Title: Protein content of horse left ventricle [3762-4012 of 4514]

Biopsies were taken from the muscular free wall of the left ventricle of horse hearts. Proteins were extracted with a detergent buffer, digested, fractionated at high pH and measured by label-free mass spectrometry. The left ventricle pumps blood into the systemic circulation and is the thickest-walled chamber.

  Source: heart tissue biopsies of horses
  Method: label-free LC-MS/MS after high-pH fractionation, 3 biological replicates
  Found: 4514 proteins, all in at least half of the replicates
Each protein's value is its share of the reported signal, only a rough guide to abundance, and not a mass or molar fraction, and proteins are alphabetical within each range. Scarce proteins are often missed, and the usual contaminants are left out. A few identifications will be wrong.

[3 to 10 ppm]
Gene name	Accession	Protein name
ABHD4	ENSECAP00000002208	abhydrolase domain containing 4
ABHD5	ENSECAP00000019564	abhydrolase domain containing 5
ABI3	ENSECAP00000013719	ABI family, member 3
ACP6	ENSECAP00000020091	acid phosphatase 6, lysophosphatidic
ADCK1	ENSECAP00000017158	aarF domain containing kinase 1
AEBP1	ENSECAP00000017902	AE binding protein 1
AGAP3	ENSECAP00000018626	ArfGAP with GTPase domain, ankyrin repeat and PH domain 3
ALS2	ENSECAP00000008257	amyotrophic lateral sclerosis 2 (juvenile)
ANKRD28	ENSECAP00000017553	ankyrin repeat domain 28
AP1G1	ENSECAP00000011140	adaptor-related protein complex 1, gamma 1 subunit
ARHGAP5	ENSECAP00000014947	Rho GTPase activating protein 5
ATP8A1	ENSECAP00000020899	ATPase, aminophospholipid transporter (APLT), class I, type 8A, member 1
B3GAT3	ENSECAP00000011254	beta-1,3-glucuronyltransferase 3
BAG1	ENSECAP00000015620	BCL2-associated athanogene
BCAR1	ENSECAP00000012448	breast cancer anti-estrogen resistance 1
BCAT1	ENSECAP00000018721	branched chain amino-acid transaminase 1, cytosolic
BLOC1S1	ENSECAP00000016922	biogenesis of lysosomal organelles complex-1, subunit 1
C10orf32	ENSECAP00000005281	Uncharacterized protein
C11orf54	ENSECAP00000012835	chromosome 11 open reading frame 54
C12orf10	ENSECAP00000009272	chromosome 12 open reading frame 10
C19orf54	ENSECAP00000009731	chromosome 19 open reading frame 54
C2orf69	ENSECAP00000011757	chromosome 2 open reading frame 69
CASKIN2	ENSECAP00000009879	CASK interacting protein 2
CCM2	ENSECAP00000014864	cerebral cavernous malformation 2
CDC37L1	ENSECAP00000000220	cell division cycle 37-like 1
CFDP1	ENSECAP00000022896	craniofacial development protein 1
CNOT4	ENSECAP00000017971	CCR4-NOT transcription complex, subunit 4
COMMD7	ENSECAP00000005878	COMM domain containing 7
COX19	ENSECAP00000013317	cytochrome c oxidase assembly homolog 19 (S. cerevisiae)
CTCF	ENSECAP00000013721	CCCTC-binding factor (zinc finger protein)
CWC15	ENSECAP00000011183	CWC15 spliceosome-associated protein
DDX20	ENSECAP00000011551	DEAD (Asp-Glu-Ala-Asp) box polypeptide 20
DGKZ	ENSECAP00000017099	diacylglycerol kinase, zeta
DHX9	ENSECAP00000009831	Uncharacterized protein
DOCK1	ENSECAP00000004637	Uncharacterized protein
DRAP1	ENSECAP00000020895	DR1-associated protein 1 (negative cofactor 2 alpha)
DTX3L	ENSECAP00000007668	deltex 3 like, E3 ubiquitin ligase
DYRK1A	ENSECAP00000022542	dual-specificity tyrosine-(Y)-phosphorylation regulated kinase 1A
EBF2	ENSECAP00000012413	early B-cell factor 2
ECE1	ENSECAP00000014392	endothelin converting enzyme 1
EFNB1	ENSECAP00000010074	ephrin-B1
ENSECAG00000006668	ENSECAP00000004781	Uncharacterized protein
ENSECAG00000008878	ENSECAP00000007017	Uncharacterized protein
ENSECAG00000013600	ENSECAP00000011426	Uncharacterized protein
ENSECAG00000019130	ENSECAP00000016711	Uncharacterized protein
ENSECAG00000022459	ENSECAP00000019893	UPF0235 protein C15orf40-like protein
ENSECAG00000024589	ENSECAP00000022074	Uncharacterized protein
EPB41L1	ENSECAP00000015221	erythrocyte membrane protein band 4.1-like 1
ERO1B	ENSECAP00000007176	ERO1-like beta (S. cerevisiae)
EXOSC1	ENSECAP00000008621	exosome component 1
EXOSC3	ENSECAP00000003979	exosome component 3
F3	ENSECAP00000020955	coagulation factor III (thromboplastin, tissue factor)
FAM20B	ENSECAP00000012276	family with sequence similarity 20, member B
FAM3C	ENSECAP00000006628	family with sequence similarity 3, member C
FAM96B	ENSECAP00000008795	Equus caballus family with sequence similarity 96, member B (FAM96B), mRNA.
GATAD2B	ENSECAP00000009326	GATA zinc finger domain containing 2B
GBF1	ENSECAP00000021486	golgi brefeldin A resistant guanine nucleotide exchange factor 1
GDPD1	ENSECAP00000013322	glycerophosphodiester phosphodiesterase domain containing 1
GGPS1	ENSECAP00000015335	geranylgeranyl diphosphate synthase 1
GLMN	ENSECAP00000008765	glomulin, FKBP associated protein
GPAA1	ENSECAP00000011547	glycosylphosphatidylinositol anchor attachment 1
GRB14	ENSECAP00000018698	growth factor receptor-bound protein 14
HDHD3	ENSECAP00000003675	haloacid dehalogenase-like hydrolase domain containing 3
HSD17B11	ENSECAP00000006260	hydroxysteroid (17-beta) dehydrogenase 11
IGFBP5	ENSECAP00000011203	Uncharacterized protein
IMMP1L	ENSECAP00000017988	IMP1 inner mitochondrial membrane peptidase-like (S. cerevisiae)
INMT	ENSECAP00000012196	Uncharacterized protein
ITGB4	ENSECAP00000009107	integrin, beta 4
JAK1	ENSECAP00000016857	Janus kinase 1
JAM2	ENSECAP00000012733	junctional adhesion molecule 2
JPT1	ENSECAP00000016438	hematological and neurological expressed 1
KCTD10	ENSECAP00000017192	potassium channel tetramerization domain containing 10
KERA	ENSECAP00000015195	keratocan
KIAA1468	ENSECAP00000005972	
KLHL40	ENSECAP00000016260	kelch-like family member 40
KPNA6	ENSECAP00000004249	karyopherin alpha 6 (importin alpha 7)
LAMTOR4	ENSECAP00000004409	late endosomal/lysosomal adaptor, MAPK and MTOR activator 4
LIPT2	ENSECAP00000015081	lipoyl(octanoyl) transferase 2 (putative)
LMF2	ENSECAP00000006734	lipase maturation factor 2
LUC7L3	ENSECAP00000010688	LUC7-like 3 (S. cerevisiae)
MARCKSL1	ENSECAP00000003768	MARCKS-like 1
METTL7A	ENSECAP00000010268	methyltransferase like 7A
MFAP5	ENSECAP00000021672	microfibrillar associated protein 5
MIEF2	ENSECAP00000014404	mitochondrial elongation factor 2
MINDY1	ENSECAP00000007262	family with sequence similarity 63, member A
MOSPD2	ENSECAP00000016632	motile sperm domain containing 2
MTMR9	ENSECAP00000012127	myotubularin related protein 9
MTUS2	ENSECAP00000011689	microtubule associated tumor suppressor candidate 2
N6AMT1	ENSECAP00000007085	N-6 adenine-specific DNA methyltransferase 1 (putative)
NAT14	ENSECAP00000016229	N-acetyltransferase 14 (GCN5-related, putative)
NEMF	ENSECAP00000015449	nuclear export mediator factor
NFKB2	ENSECAP00000017595	nuclear factor of kappa light polypeptide gene enhancer in B-cells 2 (p49/p100)
NOP56	ENSECAP00000018952	NOP56 ribonucleoprotein
NTAN1	ENSECAP00000002638	N-terminal asparagine amidase
NUMB	ENSECAP00000014560	numb homolog (Drosophila)
NUP153	ENSECAP00000014033	nucleoporin 153kDa
NUP155	ENSECAP00000005879	nucleoporin 155kDa
NUP58	ENSECAP00000013540	nucleoporin like 1
OGFOD2	ENSECAP00000019715	2-oxoglutarate and iron-dependent oxygenase domain containing 2
OLFML2A	ENSECAP00000021377	olfactomedin-like 2A
PAPLN	ENSECAP00000006096	papilin, proteoglycan-like sulfated glycoprotein
PDE6D	ENSECAP00000016113	phosphodiesterase 6D, cGMP-specific, rod, delta
PDLIM3	ENSECAP00000015636	PDZ and LIM domain 3
PDS5A	ENSECAP00000010612	PDS5, regulator of cohesion maintenance, homolog A (S. cerevisiae)
PDXP	ENSECAP00000002171	pyridoxal (pyridoxine, vitamin B6) phosphatase
PDZD2	ENSECAP00000006315	PDZ domain containing 2
PHKA2	ENSECAP00000004811	phosphorylase kinase, alpha 2 (liver)
PIGT	ENSECAP00000005712	phosphatidylinositol glycan anchor biosynthesis, class T
PIK3C3	ENSECAP00000008936	phosphatidylinositol 3-kinase, catalytic subunit type 3
PODN	ENSECAP00000013417	podocan
PPIG	ENSECAP00000016351	peptidylprolyl isomerase G (cyclophilin G)
PPM1E	ENSECAP00000006248	protein phosphatase, Mg2+/Mn2+ dependent, 1E
PPP1R1A	ENSECAP00000005604	protein phosphatase 1, regulatory (inhibitor) subunit 1A
PPP1R21	ENSECAP00000018321	protein phosphatase 1, regulatory subunit 21
PRKG1	ENSECAP00000011730	protein kinase, cGMP-dependent, type I
PRPF4	ENSECAP00000005573	pre-mRNA processing factor 4
PTPN2	ENSECAP00000000666	protein tyrosine phosphatase, non-receptor type 2
PTPRG	ENSECAP00000023075	protein tyrosine phosphatase, receptor type, G
QTRT1	ENSECAP00000012589	queuine tRNA-ribosyltransferase 1
R3HDM2	ENSECAP00000003821	Uncharacterized protein
RAB23	ENSECAP00000011242	RAB23, member RAS oncogene family
RABL6	ENSECAP00000019618	RAB, member RAS oncogene family-like 6
RANBP10	ENSECAP00000010587	RAN binding protein 10
RCC1	ENSECAP00000015007	regulator of chromosome condensation 1
RENBP	ENSECAP00000016640	renin binding protein
RIC8A	ENSECAP00000003725	RIC8 guanine nucleotide exchange factor A
RNPS1	ENSECAP00000020729	RNA binding protein S1, serine-rich domain
RPAP1	ENSECAP00000015467	RNA polymerase II associated protein 1
RPTOR	ENSECAP00000015734	regulatory associated protein of MTOR, complex 1
SBK3	ENSECAP00000017225	SH3 domain binding kinase family, member 3
SEL1L	ENSECAP00000013129	sel-1 suppressor of lin-12-like (C. elegans)
SELENOS	ENSECAP00000010202	Equus caballus selenoprotein S (SELS), mRNA.
SHC1	ENSECAP00000004201	SHC (Src homology 2 domain containing) transforming protein 1
SLC39A14	ENSECAP00000006462	solute carrier family 39 (zinc transporter), member 14
SMAD2	ENSECAP00000013038	Uncharacterized protein
SMAP1	ENSECAP00000018905	small ArfGAP 1
SRM	ENSECAP00000017331	spermidine synthase
STK38	ENSECAP00000016075	serine/threonine kinase 38
SUPT6H	ENSECAP00000018346	suppressor of Ty 6 homolog (S. cerevisiae)
TAPBPL	ENSECAP00000010701	TAP binding protein-like
TAPT1	ENSECAP00000009308	transmembrane anterior posterior transformation 1
TDP2	ENSECAP00000012114	tyrosyl-DNA phosphodiesterase 2
TEX2	ENSECAP00000020163	testis expressed 2
TM9SF4	ENSECAP00000000399	transmembrane 9 superfamily protein member 4
TMEM119	ENSECAP00000000602	transmembrane protein 119
TMEM126B	ENSECAP00000008727	transmembrane protein 126B
TMEM201	ENSECAP00000013632	transmembrane protein 201
TMEM9B	ENSECAP00000006766	TMEM9 domain family, member B
TP53BP2	ENSECAP00000005004	tumor protein p53 binding protein 2
TRAPPC1	ENSECAP00000009245	trafficking protein particle complex 1
TRIO	ENSECAP00000017820	trio Rho guanine nucleotide exchange factor
TSC2	ENSECAP00000019605	tuberous sclerosis 2
U2SURP	ENSECAP00000020145	U2 snRNP-associated SURP domain containing
UFSP1	ENSECAP00000004468	UFM1-specific peptidase 1 (non-functional)
ULK1	ENSECAP00000014390	unc-51 like autophagy activating kinase 1
URM1	ENSECAP00000011521	ubiquitin related modifier 1
USP11	ENSECAP00000015004	ubiquitin specific peptidase 11
VNN1	ENSECAP00000019700	vanin 1
VWF	ENSECAP00000009178	von Willebrand factor precursor
WDR7	ENSECAP00000023001	WD repeat domain 7
WWP1	ENSECAP00000007045	WW domain containing E3 ubiquitin protein ligase 1
XIAP	ENSECAP00000017630	baculoviral IAP repeat containing 8
YLPM1	ENSECAP00000014025	YLP motif containing 1
ZBTB8OS	ENSECAP00000018514	zinc finger and BTB domain containing 8 opposite strand
ZDHHC5	ENSECAP00000009807	zinc finger, DHHC-type containing 5
ZFR	ENSECAP00000011234	Uncharacterized protein

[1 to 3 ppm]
Gene	Accession	Description
AP4M1	ENSECAP00000014024	adaptor-related protein complex 4, mu 1 subunit
ARFRP1	ENSECAP00000017103	ADP-ribosylation factor related protein 1
BCCIP	ENSECAP00000010145	BRCA2 and CDKN1A interacting protein
BIRC2	ENSECAP00000000598	baculoviral IAP repeat containing 2
C12orf45	ENSECAP00000020991	chromosome 12 open reading frame 45
C1S	ENSECAP00000007898	complement component 1, s subcomponent
CASK	ENSECAP00000012269	calcium/calmodulin-dependent serine protein kinase (MAGUK family)
CD14	ENSECAP00000001239	Equus caballus CD14 molecule (CD14), mRNA.
CFP	ENSECAP00000015357	complement factor properdin
CTBP2	ENSECAP00000020149	C-terminal binding protein 2
CTNNBL1	ENSECAP00000015196	catenin, beta like 1
CYP20A1	ENSECAP00000009028	cytochrome P450, family 20, subfamily A, polypeptide 1
DDX19B	ENSECAP00000015484	Uncharacterized protein
DIAPH2	ENSECAP00000022765	diaphanous-related formin 2
DPH5	ENSECAP00000009585	diphthamide biosynthesis 5
ENSECAG00000013060	ENSECAP00000010823	Uncharacterized protein
ENSECAG00000018194	ENSECAP00000015703	arginine and glutamate rich 1
ENSECAG00000024771	ENSECAP00000022368	Uncharacterized protein
ERLEC1	ENSECAP00000010695	endoplasmic reticulum lectin 1
EXTL3	ENSECAP00000016182	exostosin-like glycosyltransferase 3
FADD	ENSECAP00000018837	Fas (TNFRSF6)-associated via death domain
FAM120C	ENSECAP00000000015	family with sequence similarity 120C
FGD5	ENSECAP00000014268	FYVE, RhoGEF and PH domain containing 5
FUOM	ENSECAP00000015183	fucose mutarotase
GAR1	ENSECAP00000011412	GAR1 ribonucleoprotein
GHITM	ENSECAP00000016553	Growth hormone-inducible transmembrane protein-like protein
GIMAP4	ENSECAP00000005664	GTPase, IMAP family member 4
GLA	ENSECAP00000016300	galactosidase, alpha
HIKESHI	ENSECAP00000013194	chromosome 11 open reading frame 73
IK	ENSECAP00000011039	WD repeat domain 55
ITPR1	ENSECAP00000019394	inositol 1,4,5-trisphosphate receptor, type 1
KBTBD13	ENSECAP00000002678	kelch repeat and BTB (POZ) domain containing 13
KIAA0391	ENSECAP00000016792	Uncharacterized protein
KLKB1	ENSECAP00000008153	kallikrein B, plasma (Fletcher factor) 1
LRRFIP1	ENSECAP00000014327	leucine rich repeat (in FLII) interacting protein 1
LSS	ENSECAP00000007258	lanosterol synthase (2,3-oxidosqualene-lanosterol cyclase)
MICU1	ENSECAP00000015411	mitochondrial calcium uptake 1
MRC1	ENSECAP00000009084	mannose receptor, C type 1
MRPL35	ENSECAP00000022008	mitochondrial ribosomal protein L35
NISCH	ENSECAP00000005765	nischarin
NOLC1	ENSECAP00000022278	Uncharacterized protein
OLFML1	ENSECAP00000010645	olfactomedin-like 1
PCK2	ENSECAP00000011957	phosphoenolpyruvate carboxykinase 2 (mitochondrial)
PDIA5	ENSECAP00000013195	protein disulfide isomerase family A, member 5
PI4KB	ENSECAP00000022580	phosphatidylinositol 4-kinase, catalytic, beta
PIH1D1	ENSECAP00000018711	PIH1 domain containing 1
PITPNM2	ENSECAP00000022190	phosphatidylinositol transfer protein, membrane-associated 2
PPP6C	ENSECAP00000013487	protein phosphatase 6, catalytic subunit
RAI14	ENSECAP00000013848	retinoic acid induced 14
RALGAPA1	ENSECAP00000022549	Ral GTPase activating protein, alpha subunit 1 (catalytic)
RAPGEF2	ENSECAP00000005773	Rap guanine nucleotide exchange factor (GEF) 2
RIPK2	ENSECAP00000020570	receptor-interacting serine-threonine kinase 2
SCAF8	ENSECAP00000004716	SR-related CTD-associated factor 8
SDF2	ENSECAP00000017585	stromal cell-derived factor 2
SIL1	ENSECAP00000023085	SIL1 nucleotide exchange factor
SIRPA	ENSECAP00000009040	Uncharacterized protein
SLC3A2	ENSECAP00000007939	solute carrier family 3 (amino acid transporter heavy chain), member 2
SMG9	ENSECAP00000005554	SMG9 nonsense mediated mRNA decay factor
SNUPN	ENSECAP00000015366	snurportin 1
SPARC	ENSECAP00000011846	Equus caballus secreted protein, acidic, cysteine-rich (osteonectin) (SPARC), mRNA.
SPARCL1	ENSECAP00000007659	SPARC-like 1 (hevin)
SPATS2L	ENSECAP00000016191	spermatogenesis associated, serine-rich 2-like
SREK1	ENSECAP00000015786	splicing regulatory glutamine/lysine-rich protein 1
SSH3	ENSECAP00000007655	slingshot protein phosphatase 3
STK39	ENSECAP00000012189	serine threonine kinase 39
SYN1	ENSECAP00000002205	synapsin I
SYT1	ENSECAP00000010875	synaptotagmin I
TIA1	ENSECAP00000020060	TIA1 cytotoxic granule-associated RNA binding protein
TRAPPC13	ENSECAP00000010137	trafficking protein particle complex 13
TRMU	ENSECAP00000000395	tRNA 5-methylaminomethyl-2-thiouridylate methyltransferase
TSR2	ENSECAP00000000017	TSR2, 20S rRNA accumulation, homolog (S. cerevisiae)
TTC7B	ENSECAP00000010987	tetratricopeptide repeat domain 7B
UBE2Q1	ENSECAP00000014579	ubiquitin-conjugating enzyme E2Q family member 1
UBXN7	ENSECAP00000006537	UBX domain protein 7
USP25	ENSECAP00000020046	ubiquitin specific peptidase 25
VAMP8	ENSECAP00000007420	vesicle-associated membrane protein 8
VEZT	ENSECAP00000002772	vezatin, adherens junctions transmembrane protein
VPS18	ENSECAP00000014132	vacuolar protein sorting 18 homolog (S. cerevisiae)
VWA7	ENSECAP00000005045	von Willebrand factor A domain containing 7
WDFY1	ENSECAP00000016449	WD repeat and FYVE domain containing 1
WDR48	ENSECAP00000016499	WD repeat domain 48
WRNIP1	ENSECAP00000006358	Werner helicase interacting protein 1
XPOT	ENSECAP00000016204	exportin, tRNA
YOD1	ENSECAP00000007634	YOD1 deubiquitinase
ZMAT2	ENSECAP00000012050	zinc finger, matrin-type 2